**NT5E 5'-nucleotidase in Macaca mulatta [F7GPZ7]**

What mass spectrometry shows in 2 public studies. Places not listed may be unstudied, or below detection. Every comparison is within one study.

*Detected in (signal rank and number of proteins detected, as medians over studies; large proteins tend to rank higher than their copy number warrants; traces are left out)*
• seminal plasma  #390 of 1600 (1 study)

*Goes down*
• gestation day 110 vs day 85 — albumin-depleted amniotic fluid from pregnant rhesus macaques — 1.8× (n=7)
• gestation day 135 vs day 85 — albumin-depleted amniotic fluid from pregnant rhesus macaques — 2.4× (n=7)